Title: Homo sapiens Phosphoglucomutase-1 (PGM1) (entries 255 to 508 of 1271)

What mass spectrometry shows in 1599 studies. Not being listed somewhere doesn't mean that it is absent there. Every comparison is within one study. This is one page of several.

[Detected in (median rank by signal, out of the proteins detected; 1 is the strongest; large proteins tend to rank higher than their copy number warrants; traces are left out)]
Panc 10.05 cells	no. 550 of 5500 (1 study)
medulloblastoma tumor	no. 670 of 8300 (1 study)
HCA2 fibroblasts	no. 330 of 2000 (1 study)
adrenal gland	no. 590 of 6300 (3 studies, 440 to 820)
low-grade serous ovarian carcinoma cell lines	no. 560 of 5500 (1 study)
patient-derived glioblastoma cells	no. 480 of 4100 (1 study)
paraganglioma	no. 440 of 3500 (1 study)
tumor interstitial fluid	no. 280 of 1400 (2 studies, 89 to 470)
lung	no. 430 of 3200 (8 studies, middle half 300 to 600)
olfactory mucosa	no. 440 of 3300 (1 study)
LM3 cells	no. 550 of 5300 (1 study)
right atrial appendage	no. 480 of 3900 (1 study)
A-498 cells	no. 560 of 5300 (2 studies, 450 to 670)
oocytes	no. 330 of 1900 (1 study)
valve interstitial cells	no. 670 of 7600 (1 study)
Ewing sarcoma xenograft tumors (Homo sapiens with Mus musculus)	no. 570 of 5600 (1 study)
podocytes	no. 400 of 2700 (2 studies, 370 to 430)
kidney	no. 420 of 3000 (9 studies, middle half 370 to 920)
Ishikawa cells	no. 560 of 5400 (2 studies, 510 to 620)
cerebral thrombus	no. 180 of 530 (1 study)
HepaRG cells	no. 360 of 2200 (3 studies, 250 to 380)
monocytes	no. 420 of 2900 (4 studies, 280 to 600)
CD34+ hematopoietic stem/progenitor cells	no. 640 of 7000 (1 study)
aortic valve	no. 480 of 3800 (1 study)
skull	no. 500 of 4200 (2 studies, 360 to 640)
MNT-1 cells	no. 590 of 5800 (2 studies, 220 to 970)
SCC13 cells	no. 520 of 4400 (1 study)
fibroblastic foci	no. 350 of 2000 (2 studies, 300 to 400)
NP/inner annulus fibrosus	no. 250 of 990 (1 study)
NCI-H2030 cells	no. 590 of 5600 (2 studies, 540 to 630)
KM12C cells	no. 650 of 6800 (1 study)
carotid atherosclerotic plaque	no. 430 of 3000 (2 studies, 120 to 740)
seminal vesicle	no. 340 of 1800 (1 study)
A431/CCKBR cells	no. 470 of 3500 (1 study)
prostate tumor xenograft	no. 300 of 1500 (1 study)
tear fluid	no. 410 of 2700 (6 studies, 200 to 660)
MRC-5 cells (Homo sapiens with Simian adenovirus Y25 with Severe acute respiratory syndrome coronavirus 2)	no. 610 of 5900 (1 study)
jejunal enteroids	no. 650 of 6700 (1 study)
SK-OV-3 cells	no. 500 of 3900 (5 studies, 170 to 1100)
peripheral blood leukocytes	no. 510 of 4100 (1 study)
RPTEC/TERT1 cells	no. 460 of 3300 (2 studies, 390 to 530)
nasal epithelium ALI culture	no. 520 of 4300 (1 study)
parietal cortex	no. 490 of 3700 (1 study)
naive T cells	no. 590 of 5400 (1 study)
ovary	no. 480 of 3600 (2 studies, 430 to 540)
MFM223 and MDA-MB-231 cells	no. 670 of 6900 (1 study)
HFFF2 cells	no. 660 of 6700 (1 study)
rectal cancer	no. 510 of 4000 (1 study)
293T cells (Homo sapiens with Severe acute respiratory syndrome coronavirus 2)	no. 700 of 7600 (1 study)
pluripotent stem cells	no. 610 of 5600 (1 study)
lung tumor	no. 560 of 4700 (5 studies, 310 to 1400)
decidua	no. 350 of 1900 (1 study)
nasal epithelium ALI culture (Homo sapiens with Severe acute respiratory syndrome coronavirus 2)	no. 530 of 4300 (1 study)
cardiac microtissue	no. 470 of 3300 (1 study)
myospheres	no. 400 of 2500 (1 study)
iPSC-derived neural cells	no. 740 of 8300 (1 study)
mitral valve	no. 350 of 1900 (2 studies, 170 to 540)
A549 cells (Homo sapiens with Influenza A virus)	no. 690 of 7100 (4 studies, 670 to 1200)
DKFZ-BT66 cells	no. 620 of 5700 (1 study)
PNT1A cells	no. 600 of 5300 (1 study)
cholangiocytes	no. 710 of 7500 (1 study)
glioblastoma	no. 480 of 3400 (8 studies, middle half 310 to 670)
skin dermal-epidermal junction	no. 250 of 920 (1 study)
A549-ACE2 cells (Homo sapiens with Severe acute respiratory syndrome coronavirus 2)	no. 620 of 5700 (3 studies, 250 to 1400)
kidney tubules	no. 580 of 5000 (1 study)
hepatic stellate cells	no. 670 of 6400 (1 study)
differentiated SH-SY5Y cells	no. 300 of 1300 (1 study)
substantia nigra	no. 470 of 3200 (4 studies, 360 to 720)
mobilized peripheral blood CD34+ cells	no. 760 of 8300 (1 study)
sonicate fluid	no. 360 of 1900 (2 studies, 300 to 420)
GSC456 glioblastoma stem cells	no. 700 of 7000 (1 study)
nucleus pulposus	no. 240 of 830 (1 study)
occipital cortex	no. 520 of 3800 (1 study)
HEL92.1.7 cells	no. 640 of 5800 (1 study)
Panc-1 cells	no. 630 of 5600 (8 studies, middle half 490 to 770)
SUIT-2.028 cells	no. 350 of 1700 (1 study)
memory T cells	no. 630 of 5500 (1 study)
ascending colon	no. 400 of 2300 (1 study)
vertebra	no. 640 of 5700 (1 study)
pancreatic stellate cells	no. 440 of 2600 (2 studies, 400 to 470)
anus	no. 430 of 2600 (1 study)
prefrontal cortex	no. 340 of 1600 (3 studies, 140 to 380)
luminal progenitor cells	no. 650 of 5800 (1 study)
iPSC-derived neuronal cells	no. 750 of 7600 (1 study)
AC16 cells (Homo sapiens with Severe acute respiratory syndrome coronavirus 2)	no. 560 of 4400 (1 study)
A549 cells	no. 670 of 6200 (29 studies, middle half 560 to 870)
CD3+ T cells	no. 480 of 3100 (1 study)
SNU-387 cells	no. 680 of 6300 (2 studies, 440 to 920)
SD-1 cells	no. 650 of 5700 (1 study)
451Lu cells	no. 540 of 4000 (1 study)
NT2 cells	no. 670 of 6100 (2 studies, 670 to 680)
monocytes (Homo sapiens with Zika virus)	no. 460 of 2800 (1 study)
BeWo b30 cells	no. 550 of 4000 (1 study)
pancreatic duct-like organoids	no. 620 of 5200 (2 studies, 610 to 630)
HUVEC-CS cells	no. 670 of 5900 (1 study)
HCCLM3 cells	no. 660 of 5800 (1 study)
BxPC-3 cells	no. 500 of 3300 (3 studies, 490 to 530)
leukemic stem/progenitor cells	no. 770 of 7800 (1 study)
A549-ACE2 cells	no. 660 of 5700 (3 studies, 290 to 1400)
cancer cell lines	no. 730 of 6900 (2 studies, 590 to 860)
leukocytes	no. 260 of 880 (1 study)
H1944 cells	no. 450 of 2700 (1 study)
bone marrow plasma cells	no. 620 of 4900 (2 studies, 170 to 1100)
A549 cells (Homo sapiens with Severe acute respiratory syndrome coronavirus 2)	no. 560 of 4100 (4 studies, 550 to 1400)
gingival crevicular fluid (Homo sapiens with microbial community)	no. 440 of 2500 (1 study)
A549 cells (Homo sapiens with Influenza B virus)	no. 650 of 5300 (1 study)
RCC4 cells	no. 710 of 6300 (1 study)
H226 cells	no. 500 of 3100 (1 study)
U251 cells	no. 660 of 5400 (3 studies, 380 to 980)
AML blasts	no. 680 of 5800 (2 studies, 400 to 970)
iPSC-derived microglia	no. 730 of 6500 (3 studies, 480 to 1500)
ovarian clear cell carcinoma cells	no. 710 of 6100 (1 study)
RERF-LC-KJ cells	no. 520 of 3300 (1 study)
AsPC-1 cells	no. 570 of 4000 (3 studies, 490 to 970)
Kasumi-1 cells	no. 610 of 4500 (3 studies, 170 to 960)
Caki-1 cells	no. 430 of 2200 (3 studies, 340 to 510)
iPSC-derived astrocytes (Homo sapiens with JC polyomavirus)	no. 790 of 7600 (1 study)
2-cell embryo	no. 710 of 6100 (1 study)
MOLT-4 cells	no. 680 of 5600 (2 studies, 600 to 760)
pelvis	no. 680 of 5400 (1 study)
carotid artery	no. 430 of 2200 (1 study)
amnion	no. 420 of 2100 (1 study)
MelJuSo cells	no. 660 of 5000 (2 studies, 640 to 670)
dermal interstitial fluid	no. 330 of 1300 (1 study)
SW1463 cells	no. 860 of 8600 (1 study)
HEK293T cells	no. 660 of 5100 (48 studies, middle half 440 to 920)
lens	no. 280 of 880 (2 studies, 260 to 300)
colorectal tumor	no. 590 of 4000 (5 studies, 340 to 1200)
KBM-7 cells	no. 810 of 7500 (1 study)
ReN-derived astrocytes	no. 450 of 2300 (1 study)
mammary gland	no. 290 of 950 (1 study)
PANC-1 and stellate cell co-culture	no. 440 of 2200 (1 study)
Patu-T cells	no. 490 of 2800 (1 study)
OVSAHO cells	no. 660 of 5000 (1 study)
nasal secretions	no. 350 of 1400 (1 study)
HFE cells	no. 390 of 1700 (1 study)
iPSC-derived cardiomyocytes	no. 640 of 4600 (8 studies, middle half 450 to 920)
NB4 cells	no. 660 of 4900 (2 studies, 560 to 770)
293T cells	no. 690 of 5400 (2 studies, 650 to 740)
Caco-2 cells	no. 660 of 4900 (6 studies, 110 to 1300)
bladder cancer cell lines	no. 660 of 4900 (1 study)
PC-3 and PC-3M cells	no. 490 of 2600 (1 study)
bronchial epithelial cells (Homo sapiens with Severe acute respiratory syndrome-related coronavirus)	no. 710 of 5400 (1 study)
lymphoma cell lines	no. 920 of 9100 (1 study)
MCF7-TR cells	no. 540 of 3100 (1 study)
HepG2 cells	no. 740 of 5800 (21 studies, middle half 330 to 970)
CD4+ T cells	no. 850 of 7700 (3 studies, 620 to 3400)
Mono-Mac-6 cells	no. 750 of 6000 (1 study)
MCF10A cells	no. 570 of 3400 (11 studies, middle half 400 to 800)
mammary xenograft tumor (Homo sapiens with Mus musculus)	no. 880 of 8100 (1 study)
cultured cancer cells	no. 890 of 8300 (1 study)
cardiac fibroblasts	no. 560 of 3200 (2 studies, 520 to 590)
liver metastasis	no. 820 of 7000 (1 study)
ocular surface	no. 390 of 1600 (1 study)
OE33 cells	no. 660 of 4600 (2 studies, 500 to 830)
KYSE-270 cells	no. 900 of 8300 (1 study)
RS4;11 cells	no. 760 of 5800 (1 study)
A375 cells	no. 750 of 5600 (16 studies, middle half 570 to 990)
pancreatic β-like cell spheroids	no. 480 of 2400 (1 study)
A549 cells (Homo sapiens with Human adenovirus C serotype 5)	no. 750 of 5600 (1 study)
occipital artery	no. 650 of 4200 (1 study)
H1792 cells	no. 540 of 2900 (1 study)
femoral artery	no. 610 of 3600 (1 study)
H441 cells	no. 880 of 7600 (3 studies, 590 to 1600)
epithelium overlying fibroblastic foci	no. 510 of 2500 (1 study)
ERα-CALUX cells	no. 690 of 4700 (1 study)
HPAC cells	no. 500 of 2400 (3 studies, 460 to 570)
OCI-AML2 cells	no. 730 of 5200 (2 studies, 670 to 800)
gastric cancer cell lines	no. 880 of 7500 (1 study)
EBC-1 cells	no. 720 of 5000 (2 studies, 380 to 1100)
WI-38 cells	no. 510 of 2500 (1 study)
skin	no. 600 of 3400 (11 studies, middle half 380 to 940)
MDA-MB-436 cells	no. 410 of 1600 (1 study)
BT-20 cells	no. 800 of 6000 (2 studies, 650 to 940)
proximal colon	no. 400 of 1600 (1 study)
OMM2.3 cells	no. 590 of 3300 (1 study)
hTERT RPE-1 cells	no. 870 of 7100 (3 studies, 460 to 1000)
peripheral blood leukemia cells	no. 770 of 5600 (3 studies, 650 to 1100)
HFFF-TERT fibroblasts (Homo sapiens with Human betaherpesvirus 5)	no. 860 of 7000 (2 studies, 660 to 1100)
pancreatic ductal adenocarcinoma xenograft (Homo sapiens with Mus musculus)	no. 550 of 2800 (1 study)
dental pulp stem cells	no. 680 of 4400 (1 study)
WM-266-4 cells	no. 510 of 2500 (1 study)
tumor pericytes	no. 770 of 5600 (1 study)
MKL-1 cells (Homo sapiens with Merkel cell polyomavirus)	no. 650 of 3900 (1 study)
LN-229 cells	no. 460 of 2000 (2 studies, 230 to 690)
MEL202 R625G-DEG cells	no. 920 of 7900 (1 study)
MOLT-16 cells	no. 600 of 3400 (1 study)
MM.1S cells	no. 780 of 5600 (8 studies, middle half 570 to 940)
breast tumor	no. 580 of 3100 (8 studies, middle half 360 to 740)
A431 cells	no. 820 of 6200 (4 studies, 670 to 1300)
PL45 cells	no. 520 of 2500 (1 study)
UPMD2 cells	no. 590 of 3200 (1 study)
temporal lobe	no. 640 of 3800 (1 study)
maternal-fetal contact region	no. 360 of 1200 (1 study)
RC-K8 cells	no. 930 of 7800 (1 study)
bronchial epithelial cells (Homo sapiens with Severe acute respiratory syndrome coronavirus 2)	no. 770 of 5400 (1 study)
terminal ileum	no. 410 of 1500 (1 study)
SiHa cells	no. 400 of 1400 (1 study)
motor cortex	no. 580 of 3000 (1 study)
bronchoalveolar lavage fluid	no. 450 of 1800 (5 studies, 270 to 2200)
craniopharyngioma	no. 640 of 3600 (1 study)
bronchial epithelial cells	no. 650 of 3700 (3 studies, 320 to 880)
testis	no. 660 of 3900 (2 studies, 370 to 960)
glioblastoma stem cells	no. 620 of 3400 (1 study)
KURAMOCHI cells	no. 760 of 5100 (1 study)
mural thrombus	no. 450 of 1700 (1 study)
ACHN cells	no. 630 of 3400 (1 study)
A1847 cells	no. 720 of 4400 (1 study)
EGI-1 cells	no. 820 of 5800 (1 study)
trophectoderm stem cells	no. 590 of 3000 (1 study)
lymphoblastoid cells	no. 650 of 3600 (2 studies, 370 to 930)
cerebral organoids	no. 800 of 5400 (9 studies, middle half 520 to 920)
saliva	no. 300 of 770 (9 studies, middle half 200 to 430)
NB1 cells	no. 990 of 8300 (2 studies, 760 to 1200)
hepatocyte-like cells	no. 620 of 3300 (1 study)
HEK293 Flp-In cells	no. 1000 of 8400 (1 study)
olfactory neuroepithelial cells	no. 590 of 2900 (1 study)
synovial fibroblasts	no. 690 of 4100 (2 studies, 120 to 1300)
HSB-2 cells	no. 630 of 3300 (1 study)
skull bone marrow	no. 720 of 4300 (1 study)
stem cell-derived cerebral organoids	no. 820 of 5600 (1 study)
astrocytes (Homo sapiens with Severe acute respiratory syndrome coronavirus 2)	no. 820 of 5600 (1 study)
Jurkat cells	no. 830 of 5600 (19 studies, middle half 650 to 1200)
AML cells	no. 860 of 6000 (3 studies, 540 to 1600)
T47D cells	no. 720 of 4300 (8 studies, middle half 620 to 900)
SW480 and SW620 cells	no. 670 of 3700 (1 study)
skin fibroblasts	no. 700 of 3900 (10 studies, middle half 470 to 880)
fibroblasts	no. 840 of 5700 (6 studies, 560 to 3400)
distal colon	no. 440 of 1600 (1 study)
iPSC-derived myoblasts	no. 850 of 5700 (1 study)
induced hepatocytes	no. 860 of 5900 (1 study)
VCaP cells	no. 890 of 6300 (2 studies, 700 to 1100)
Mast97 cells	no. 1100 of 8700 (1 study)
1321N1 cells	no. 1200 of 11000 (1 study)
thyroid	no. 500 of 1900 (3 studies, 68 to 810)
drain fluid	no. 440 of 1500 (1 study)
HCT116 cells	no. 830 of 5300 (33 studies, middle half 590 to 960)
high-grade glioma	no. 670 of 3500 (2 studies, 620 to 730)
endometrial organoids	no. 370 of 1100 (1 study)
dermal microvascular endothelial cells	no. 940 of 6700 (2 studies, 800 to 1100)
amygdala	no. 480 of 1700 (1 study)
alveoli	no. 430 of 1400 (1 study)
double-positive cells	no. 880 of 5800 (1 study)
meibomian gland carcinoma cells	no. 710 of 3800 (1 study)
KM12SM cells	no. 950 of 6700 (1 study)
myotubes	no. 590 of 2500 (3 studies, 230 to 1100)
LN-18 cells	no. 560 of 2300 (1 study)
oral squamous cell carcinoma tissue	no. 480 of 1700 (1 study)
small airway	no. 600 of 2600 (1 study)
placenta	no. 470 of 1600 (3 studies, 130 to 820)
KMS-34 cells	no. 800 of 4700 (1 study)
HLE-B3 cells	no. 800 of 4600 (1 study)
SKM-1 cells	no. 920 of 6000 (1 study)
QBI-293 cells	no. 990 of 7000 (1 study)